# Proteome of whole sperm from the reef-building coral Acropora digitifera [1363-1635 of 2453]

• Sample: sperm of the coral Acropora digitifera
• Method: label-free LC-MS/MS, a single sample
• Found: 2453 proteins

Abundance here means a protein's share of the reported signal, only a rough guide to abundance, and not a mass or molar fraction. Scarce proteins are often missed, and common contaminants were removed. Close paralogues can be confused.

• XP_015771653.1 (iron-sulfur cluster assembly 2 homolog, mitochondrial-like isoform X1) | 22 ppm
• XP_015774963.1 (inositol hexakisphosphate and diphosphoinositol-pentakisphosphate kinase 2-like) | 22 ppm
• XP_015751482.1 (pyruvate dehydrogenase [acetyl-transferring]-phosphatase 2, mitochondrial-like isoform X1) | 22 ppm
• XP_015751483.1 (pyruvate dehydrogenase [acetyl-transferring]-phosphatase 2, mitochondrial-like isoform X2) | 22 ppm
• XP_015763721.1 (T-complex protein 1 subunit zeta-like) | 22 ppm
• XP_015758826.1 (A disintegrin and metalloproteinase with thrombospondin motifs 7-like) | 22 ppm
• XP_015763669.1 (uncharacterized protein LOC107342681) | 22 ppm
• XP_015778356.1 (UPF0573 protein C2orf70 homolog B-like) | 22 ppm
• XP_015759979.1 (chloride intracellular channel protein 2-like) | 22 ppm
• XP_015778639.1 (disintegrin and metalloproteinase domain-containing protein 10-like) | 22 ppm
• XP_015755131.1 (purine nucleoside phosphorylase-like) | 22 ppm
• XP_015750204.1 (WD repeat-containing protein 66-like) | 22 ppm
• XP_015779998.1 (programmed cell death protein 6-like) | 22 ppm
• XP_015754212.1 (protein phosphatase 1 regulatory subunit 7-like) | 22 ppm
• XP_015771377.1 (26S proteasome non-ATPase regulatory subunit 4-like) | 22 ppm
• XP_015760745.1 (WD repeat-containing protein on Y chromosome-like) | 22 ppm
• XP_015758917.1 (WASH complex subunit FAM21-like) | 21 ppm
• XP_015766035.1 (uncharacterized protein LOC107344859) | 21 ppm
• XP_015769188.1 (nuclear pore complex protein Nup88-like) | 21 ppm
• XP_015778046.1 (IQ domain-containing protein K-like) | 21 ppm
• XP_015762598.1 (nucleoporin Nup37-like) | 21 ppm
• XP_015762600.1 (nucleoporin Nup37-like) | 21 ppm
• XP_015762599.1 (nucleoporin Nup37-like) | 21 ppm
• XP_015774849.1 (uncharacterized protein LOC107353044) | 21 ppm
• XP_015774850.1 (uncharacterized protein LOC107353044) | 21 ppm
• XP_015763242.1 (LOW QUALITY PROTEIN: AFG3-like protein 2) | 21 ppm
• XP_015756182.1 (LOW QUALITY PROTEIN: vacuolar protein sorting-associated protein 13D-like) | 21 ppm
• XP_015756821.1 (LOW QUALITY PROTEIN: V-type proton ATPase subunit E-like) | 21 ppm
• XP_015750257.1 (uncharacterized protein LOC107330123) | 21 ppm
• XP_015778526.1 (protein phosphatase 1 regulatory subunit 7-like) | 21 ppm
• XP_015749242.1 (pancreatic triacylglycerol lipase-like) | 21 ppm
• XP_015751339.1 (phenylalanine--tRNA ligase beta subunit-like) | 21 ppm
• XP_015778778.1 (adenosine kinase-like) | 21 ppm
• XP_015769246.1 (RUS1 family protein C16orf58 homolog isoform X2) | 21 ppm
• XP_015750070.1 (centrosomal protein of 89 kDa-like) | 21 ppm
• XP_015755043.1 (bifunctional coenzyme A synthase-like) | 21 ppm
• XP_015770960.1 (PCTP-like protein) | 21 ppm
• XP_015766212.1 (protein XRP2-like) | 21 ppm
• XP_015751886.1 (exocyst complex component 8-like) | 21 ppm
• XP_015770695.1 (WD repeat-containing protein 54-like) | 21 ppm
• XP_015765403.1 (epoxide hydrolase 1-like isoform X2) | 21 ppm
• XP_015758278.1 (bifunctional purine biosynthesis protein PURH-like) | 21 ppm
• XP_015757940.1 (nuclear pore complex protein Nup107-like) | 21 ppm
• XP_015775509.1 (phenylalanine--tRNA ligase alpha subunit-like) | 20 ppm
• XP_015775996.1 (phenylalanine--tRNA ligase alpha subunit-like) | 20 ppm
• XP_015769922.1 (arsenite methyltransferase-like, partial) | 20 ppm
• XP_015756464.1 (latent-transforming growth factor beta-binding protein 2-like) | 20 ppm
• XP_015780665.1 (tumor protein D52-like) | 20 ppm
• XP_015773014.1 (glutamate-rich protein 3-like) | 20 ppm
• XP_015759884.1 (cilia- and flagella-associated protein 74-like) | 20 ppm
• XP_015772493.1 (protein tyrosine phosphatase type IVA 1-like) | 20 ppm
• XP_015760553.1 (S-antigen protein-like) | 20 ppm
• XP_015752515.1 (uncharacterized protein LOC107332302) | 20 ppm
• XP_015773937.1 (cyclin-dependent kinase-like 2) | 20 ppm
• XP_015768325.1 (solute carrier family 25 member 35-like) | 20 ppm
• XP_015762265.1 (importin-7-like) | 20 ppm
• XP_015761384.1 (leucine-rich repeat flightless-interacting protein 2-like) | 20 ppm
• XP_015769240.1 (WD repeat-containing protein 5-like) | 20 ppm
• XP_015753402.1 (eukaryotic initiation factor 4A-6-like) | 20 ppm
• XP_015765964.1 (ankyrin repeat domain-containing protein 45-like) | 20 ppm
• XP_015769221.1 (serine/threonine-protein phosphatase alpha-2 isoform) | 20 ppm
• XP_015772462.1 (proteasome inhibitor PI31 subunit-like) | 20 ppm
• XP_015750175.1 (nuclear pore membrane glycoprotein 210-like, partial) | 20 ppm
• XP_015756321.1 (V-type proton ATPase subunit G-like) | 20 ppm
• XP_015773437.1 (high affinity cGMP-specific 3',5'-cyclic phosphodiesterase 9A-like) | 20 ppm
• XP_015752371.1 (high affinity cGMP-specific 3',5'-cyclic phosphodiesterase 9A-like) | 20 ppm
• XP_015761149.1 (NSFL1 cofactor p47-like) | 19 ppm
• XP_015767290.1 (coiled-coil and C2 domain-containing protein 2A-like) | 19 ppm
• XP_015750644.1 (uncharacterized protein LOC107330566) | 19 ppm
• XP_015770485.1 (cyclic nucleotide-binding domain-containing protein 2-like) | 19 ppm
• XP_015749308.1 (neutral alpha-glucosidase AB-like) | 19 ppm
• XP_015760525.1 (mitochondrial 2-oxoglutarate/malate carrier protein-like isoform X2) | 19 ppm
• XP_015759359.1 (coiled-coil domain-containing protein 14-like isoform X2) | 19 ppm
• XP_015759358.1 (coiled-coil domain-containing protein 14-like isoform X1) | 19 ppm
• XP_015772291.1 (coiled-coil domain-containing protein 87-like) | 19 ppm
• XP_015751069.1 (uncharacterized protein LOC107331054) | 19 ppm
• XP_015755640.1 (tetratricopeptide repeat protein 39B-like) | 19 ppm
• XP_015766269.1 (nuclear pore membrane glycoprotein 210-like) | 19 ppm
• XP_015760719.1 (COP9 signalosome complex subunit 4-like isoform X1) | 19 ppm
• XP_015760720.1 (COP9 signalosome complex subunit 4-like isoform X2) | 19 ppm
• XP_015773004.1 (dihydroflavonol-4-reductase-like isoform X1) | 19 ppm
• XP_015773006.1 (dihydroflavonol-4-reductase-like isoform X3) | 19 ppm
• XP_015768879.1 (proteasome subunit beta type-3-like) | 19 ppm
• XP_015753577.1 (aldehyde dehydrogenase, dimeric NADP-preferring-like) | 19 ppm
• XP_015772827.1 (voltage-dependent calcium channel subunit alpha-2/delta-3-like) | 19 ppm
• XP_015762811.1 (uncharacterized protein LOC107341814) | 19 ppm
• XP_015775925.1 (multiple epidermal growth factor-like domains protein 11) | 19 ppm
• XP_015779604.1 (uncharacterized protein LOC107357479) | 18 ppm
• XP_015764043.1 (uncharacterized protein C2orf81 homolog) | 18 ppm
• XP_015777776.1 (probable ubiquitin carboxyl-terminal hydrolase FAF-X) | 18 ppm
• XP_015753590.1 (phosphonopyruvate decarboxylase-like isoform X1) | 18 ppm
• XP_015762832.1 (copine-7-like) | 18 ppm
• XP_015758677.1 (interaptin-like) | 18 ppm
• XP_015769652.1 (uncharacterized protein LOC107348149) | 18 ppm
• XP_015774806.1 (uncharacterized protein LOC107352995) | 18 ppm
• XP_015768617.1 (phosphatidylinositol 4-phosphate 5-kinase type-1 alpha-like) | 18 ppm
• XP_015778312.1 (ubiquitin conjugation factor E4 B-like) | 18 ppm
• XP_015759971.1 (uncharacterized protein LOC107339222) | 18 ppm
• XP_015780911.1 (zinc finger protein DZIP1L-like) | 18 ppm
• XP_015760800.1 (plasma membrane calcium-transporting ATPase 1-like isoform X1) | 18 ppm
• XP_015760801.1 (plasma membrane calcium-transporting ATPase 1-like isoform X2) | 18 ppm
• XP_015765402.1 (epoxide hydrolase 1-like isoform X1) | 18 ppm
• XP_015780576.1 (uncharacterized protein LOC107358490) | 18 ppm
• XP_015755479.1 (putative IQ motif and ankyrin repeat domain-containing protein) | 18 ppm
• XP_015774111.1 (GTP:AMP phosphotransferase AK3, mitochondrial-like) | 17 ppm
• XP_015758100.1 (double zinc ribbon and ankyrin repeat-containing protein 1-like isoform X1) | 17 ppm
• XP_015758108.1 (double zinc ribbon and ankyrin repeat-containing protein 1-like isoform X2) | 17 ppm
• XP_015758654.1 (grpE protein homolog 1, mitochondrial-like) | 17 ppm
• XP_015751184.1 (dual specificity protein kinase shkC-like) | 17 ppm
• XP_015754070.1 (uncharacterized protein LOC107333733) | 17 ppm
• XP_015780351.1 (phosphatidylinositide phosphatase SAC1-like) | 17 ppm
• XP_015751110.1 (neuralized-like protein 4) | 17 ppm
• XP_015769687.1 (UPF0598 protein CG30010-like) | 17 ppm
• XP_015749991.1 (delta-1-pyrroline-5-carboxylate dehydrogenase, mitochondrial-like, partial) | 17 ppm
• XP_015772268.1 (glycerol-3-phosphate dehydrogenase) | 17 ppm
• XP_015772267.1 (glycerol-3-phosphate dehydrogenase) | 17 ppm
• XP_015770465.1 (dnaJ homolog subfamily C member 9-like) | 17 ppm
• XP_015753642.1 (26S proteasome non-ATPase regulatory subunit 7-like isoform X2) | 17 ppm
• XP_015776548.1 (cation channel sperm-associated protein 1-like, partial) | 17 ppm
• XP_015777309.1 (sodium bicarbonate transporter-like protein 11) | 17 ppm
• XP_015761509.1 (programmed cell death protein 5-like) | 17 ppm
• XP_015749289.1 (proliferation-associated protein 2G4-like) | 17 ppm
• XP_015772133.1 (proliferation-associated protein 2G4-like) | 17 ppm
• XP_015761718.1 (protein moonraker-like isoform X3) | 17 ppm
• XP_015761717.1 (protein moonraker-like isoform X2) | 17 ppm
• XP_015761716.1 (protein moonraker-like isoform X1) | 17 ppm
• XP_015761715.1 (protein moonraker-like isoform X1) | 17 ppm
• XP_015779400.1 (uncharacterized protein LOC107357268) | 17 ppm
• XP_015764257.1 (3-oxoacyl-[acyl-carrier-protein] reductase FabG-like) | 17 ppm
• XP_015762533.1 (probable low-specificity L-threonine aldolase 2 isoform X2) | 17 ppm
• XP_015762532.1 (probable low-specificity L-threonine aldolase 2 isoform X1) | 17 ppm
• XP_015751273.1 (mitochondrial import inner membrane translocase subunit TIM50-like) | 17 ppm
• XP_015750237.1 (4-hydroxybutyrate coenzyme A transferase-like, partial) | 17 ppm
• XP_015751897.1 (pollen-specific leucine-rich repeat extensin-like protein 2 isoform X2) | 17 ppm
• XP_015751896.1 (pollen-specific leucine-rich repeat extensin-like protein 2 isoform X1) | 17 ppm
• XP_015778298.1 (centrosomal protein of 78 kDa-like) | 17 ppm
• XP_015752214.1 (fas apoptotic inhibitory molecule 1-like) | 17 ppm
• XP_015760524.1 (mitochondrial 2-oxoglutarate/malate carrier protein-like isoform X1) | 17 ppm
• XP_015764695.1 (uncharacterized protein LOC107343632 isoform X1) | 17 ppm
• XP_015758341.1 (dipeptidyl peptidase 3-like) | 17 ppm
• XP_015776585.1 (probable dipeptidyl-aminopeptidase B) | 17 ppm
• XP_015773788.1 (cilia- and flagella-associated protein 46-like) | 17 ppm
• XP_015773720.1 (coiled-coil domain-containing protein 169-like) | 16 ppm
• XP_015759883.1 (cilia- and flagella-associated protein 74-like) | 16 ppm
• XP_015749190.1 (LOW QUALITY PROTEIN: phosphatidylcholine transfer protein-like) | 16 ppm
• XP_015758818.1 (dnaJ homolog subfamily B member 6-B-like) | 16 ppm
• XP_015766855.1 (serine hydroxymethyltransferase, mitochondrial-like) | 16 ppm
• XP_015753171.1 (ras-related protein Rab-14-like) | 16 ppm
• XP_015764850.1 (nucleoside diphosphate-linked moiety X motif 19-like) | 16 ppm
• XP_015771783.1 (nuclear protein localization protein 4 homolog) | 16 ppm
• XP_015748088.1 (LOW QUALITY PROTEIN: heat shock 70 kDa protein-like) | 16 ppm
• XP_015769098.1 (protein phosphatase 1 regulatory subunit 36-like) | 16 ppm
• XP_015779686.1 (tolloid-like protein 2 isoform X1) | 16 ppm
• XP_015779687.1 (tolloid-like protein 2 isoform X2) | 16 ppm
• XP_015759663.1 (uncharacterized protein LOC107338923) | 16 ppm
• XP_015779849.1 (D-2-hydroxyglutarate dehydrogenase, mitochondrial-like) | 16 ppm
• XP_015755874.1 (gamma-glutamyltranspeptidase 1-like) | 16 ppm
• XP_015777472.1 (nucleoporin p58/p45-like) | 16 ppm
• XP_015754906.1 (LOW QUALITY PROTEIN: tetratricopeptide repeat protein 41-like) | 16 ppm
• XP_015770669.1 (serine/threonine-protein phosphatase CPPED1-like) | 16 ppm
• XP_015766871.1 (proteasome subunit alpha type-7-like) | 16 ppm
• XP_015779636.1 (AP-2 complex subunit mu-like) | 16 ppm
• XP_015754169.1 (tenascin-like) | 16 ppm
• XP_015762723.1 (sperm flagellar protein 1-like) | 16 ppm
• XP_015779501.1 (dynein heavy chain domain-containing protein 1-like) | 16 ppm
• XP_015756063.1 (caffeoyl-CoA O-methyltransferase-like) | 16 ppm
• XP_015750575.1 (probable cytokinin riboside 5'-monophosphate phosphoribohydrolase LOG4) | 16 ppm
• XP_015763985.1 (oxidoreductase HTATIP2-like) | 16 ppm
• XP_015757089.1 (uncharacterized protein LOC107336526) | 16 ppm
• XP_015758541.1 (4-hydroxy-2-oxoglutarate aldolase, mitochondrial-like) | 16 ppm
• XP_015780832.1 (polyribonucleotide nucleotidyltransferase 1, mitochondrial-like) | 16 ppm
• XP_015752651.1 (intraflagellar transport protein 43 homolog) | 16 ppm
• XP_015762502.1 (transmembrane channel-like protein 7) | 16 ppm
• XP_015771045.1 (ubiquitin-conjugating enzyme E2 G2-like) | 16 ppm
• XP_015776356.1 (apoptotic protease-activating factor 1-like) | 16 ppm
• XP_015751211.1 (serine/threonine-protein kinase 16-like) | 16 ppm
• XP_015765830.1 (coiled-coil domain-containing protein 180-like) | 15 ppm
• XP_015773095.1 (probable 39S ribosomal protein L45, mitochondrial) | 15 ppm
• XP_015759911.1 (zinc finger MYND domain-containing protein 12-like) | 15 ppm
• XP_015761439.1 (tubulin beta chain-like) | 15 ppm
• XP_015779568.1 (coadhesin-like) | 15 ppm
• XP_015759079.1 (LOW QUALITY PROTEIN: 26S proteasome non-ATPase regulatory subunit 3-like) | 15 ppm
• XP_015762795.1 (RAC-alpha serine/threonine-protein kinase-like) | 15 ppm
• XP_015747194.1 (maleylacetoacetate isomerase-like isoform X1) | 15 ppm
• XP_015747195.1 (maleylacetoacetate isomerase-like isoform X1) | 15 ppm
• XP_015747196.1 (maleylacetoacetate isomerase-like isoform X2) | 15 ppm
• XP_015747197.1 (maleylacetoacetate isomerase-like isoform X3) | 15 ppm
• XP_015766117.1 (LOW QUALITY PROTEIN: vinculin-like) | 15 ppm
• XP_015766453.1 (trafficking protein particle complex subunit 4-like) | 15 ppm
• XP_015778770.1 (T-complex protein 1 subunit delta-like) | 15 ppm
• XP_015770870.1 (clathrin heavy chain linker domain-containing protein 1-like isoform X3) | 15 ppm
• XP_015770850.1 (clathrin heavy chain linker domain-containing protein 1-like isoform X1) | 15 ppm
• XP_015770844.1 (clathrin heavy chain linker domain-containing protein 1-like isoform X1) | 15 ppm
• XP_015770858.1 (clathrin heavy chain linker domain-containing protein 1-like isoform X2) | 15 ppm
• XP_015776040.1 (S-adenosylmethionine synthase isoform type-2-like) | 15 ppm
• XP_015766760.1 (uncharacterized protein LOC107345554) | 15 ppm
• XP_015756421.1 (gamma-aminobutyric acid receptor-associated protein-like 2) | 15 ppm
• XP_015765533.1 (dr1-associated corepressor-like) | 15 ppm
• XP_015774702.1 (uncharacterized protein LOC107352894, partial) | 15 ppm
• XP_015764923.1 (inosine-5'-monophosphate dehydrogenase 1-like, partial) | 15 ppm
• XP_015778467.1 (Bardet-Biedl syndrome 5 protein-like) | 15 ppm
• XP_015765808.1 (tetratricopeptide repeat protein 28-like) | 15 ppm
• XP_015754394.1 (F-box/WD repeat-containing protein 1A-like) | 15 ppm
• XP_015751753.1 (protein jagged-1-like) | 15 ppm
• XP_015751025.1 (aladin-like isoform X2) | 15 ppm
• XP_015751024.1 (aladin-like isoform X1) | 15 ppm
• XP_015772854.1 (ubiquitin carboxyl-terminal hydrolase 2-like) | 15 ppm
• XP_015772686.1 (armadillo repeat-containing protein 4-like) | 15 ppm
• XP_015776370.1 (protein kinase C and casein kinase substrate in neurons protein 2-like) | 15 ppm
• XP_015779508.1 (dynein heavy chain 1, axonemal-like, partial) | 15 ppm
• XP_015761822.1 (endoplasmin-like) | 15 ppm
• XP_015774692.1 (guanine nucleotide-binding protein G(I)/G(S)/G(O) subunit gamma-11-like) | 15 ppm
• XP_015752764.1 (uncharacterized protein LOC107332535) | 14 ppm
• XP_015767153.1 (nuclear pore complex protein Nup85-like) | 14 ppm
• XP_015773018.1 (WD repeat-containing protein 61-like, partial) | 14 ppm
• XP_015766435.1 (glycogenin-2-like) | 14 ppm
• XP_015763236.1 (LOW QUALITY PROTEIN: cytochrome c1, heme protein, mitochondrial-like) | 14 ppm
• XP_015756060.1 (lebercilin-like) | 14 ppm
• XP_015769260.1 (protein ABHD11-like isoform X2) | 14 ppm
• XP_015769259.1 (protein ABHD11-like isoform X1) | 14 ppm
• XP_015764524.1 (rab-like protein 2A) | 14 ppm
• XP_015780183.1 (trafficking protein particle complex subunit 9-like) | 14 ppm
• XP_015766280.1 (BRO1 domain-containing protein BROX-like) | 14 ppm
• XP_015770627.1 (proteasome subunit beta type-2-like, partial) | 14 ppm
• XP_015772782.1 (proteasome subunit beta type-2-like) | 14 ppm
• XP_015762025.1 (pyridoxine-5'-phosphate oxidase-like) | 14 ppm
• XP_015749288.1 (mannose-1-phosphate guanyltransferase alpha-A-like) | 14 ppm
• XP_015773701.1 (mannose-1-phosphate guanyltransferase alpha-B-like) | 14 ppm
• XP_015763394.1 (LOW QUALITY PROTEIN: spermatogenesis-associated protein 20-like) | 14 ppm
• XP_015776412.1 (arginine--tRNA ligase, cytoplasmic-like) | 14 ppm
• XP_015770767.1 (ATP-dependent RNA helicase DDX19A-like isoform X1) | 14 ppm
• XP_015770768.1 (ATP-dependent RNA helicase DDX19A-like isoform X2) | 14 ppm
• XP_015762758.1 (thioredoxin reductase 2, mitochondrial-like) | 14 ppm
• XP_015774030.1 (ADP-ribosylation factor-like protein 2-binding protein) | 14 ppm
• XP_015768743.1 (protein prune homolog) | 14 ppm
• XP_015774688.1 (putative neutral sphingomyelinase) | 14 ppm
• XP_015769721.1 (progesterone-induced-blocking factor 1-like) | 14 ppm
• XP_015749990.1 (dnaJ homolog subfamily C member 11-like) | 14 ppm
• XP_015779601.1 (26S proteasome non-ATPase regulatory subunit 14-like) | 14 ppm
• XP_015749037.1 (lisH domain-containing protein C1711.05-like) | 14 ppm
• XP_015764969.1 (acylamino-acid-releasing enzyme-like) | 14 ppm
• XP_015780120.1 (hsc70-interacting protein-like) | 14 ppm
• XP_015762395.1 (protein N-terminal asparagine amidohydrolase-like) | 14 ppm
• XP_015763227.1 (pyruvate dehydrogenase protein X component-like) | 14 ppm
• XP_015776409.1 (uncharacterized protein LOC107354440) | 14 ppm
• XP_015748858.1 (snake venom 5'-nucleotidase-like) | 14 ppm
• YP_008815477.1 (cytochrome c oxidase subunit I (mitochondrion)) | 14 ppm
• AGY60872.1 (cytochrome c oxidase subunit I (mitochondrion)) | 14 ppm
• XP_015756131.1 (CTP synthase 1-like) | 13 ppm
• XP_015772145.1 (carbamoyl-phosphate synthase [ammonia], mitochondrial-like) | 13 ppm
• XP_015756588.1 (omega-amidase NIT2-like) | 13 ppm
• XP_015759197.1 (guanine nucleotide-binding protein G(I)/G(S)/G(T) subunit beta-1-like) | 13 ppm
• XP_015780588.1 (intraflagellar transport protein 20 homolog) | 13 ppm
• XP_015767579.1 (uncharacterized protein LOC107346311) | 13 ppm
• XP_015766222.1 (intracellular protein transport protein USO1-like) | 13 ppm
• XP_015752532.1 (glutamate dehydrogenase, mitochondrial-like) | 13 ppm
• XP_015764316.1 (cytochrome b-c1 complex subunit 7-like) | 13 ppm
• XP_015768582.1 (E3 ubiquitin-protein ligase UBR5-like) | 13 ppm
• XP_015749704.1 (rho guanine nucleotide exchange factor 12-like) | 13 ppm
• XP_015756688.1 (neurocalcin homolog) | 13 ppm
• XP_015764594.1 (multidrug resistance-associated protein 1-like, partial) | 13 ppm
• XP_015747731.1 (GDP-L-fucose synthase-like isoform X2) | 13 ppm
• XP_015747729.1 (GDP-L-fucose synthase-like isoform X1) | 13 ppm
• XP_015747730.1 (GDP-L-fucose synthase-like isoform X1) | 13 ppm
• XP_015766226.1 (atypical kinase ADCK3, mitochondrial-like) | 13 ppm
• XP_015756087.1 (LOW QUALITY PROTEIN: ATP-binding cassette sub-family B member 7, mitochondrial-like) | 13 ppm
• XP_015759791.1 (uncharacterized protein LOC107339065) | 13 ppm
• XP_015776233.1 (enoyl-CoA hydratase domain-containing protein 3, mitochondrial-like) | 13 ppm
• XP_015778853.1 (probable acyl-CoA dehydrogenase 6) | 13 ppm
• XP_015759574.1 (phosphoglycolate phosphatase-like) | 13 ppm
• XP_015750595.1 (uncharacterized protein LOC107330501 isoform X1) | 13 ppm
• XP_015775122.1 (LOW QUALITY PROTEIN: leucine--tRNA ligase, cytoplasmic-like) | 13 ppm
• XP_015763402.1 (adenylosuccinate lyase-like isoform X2) | 13 ppm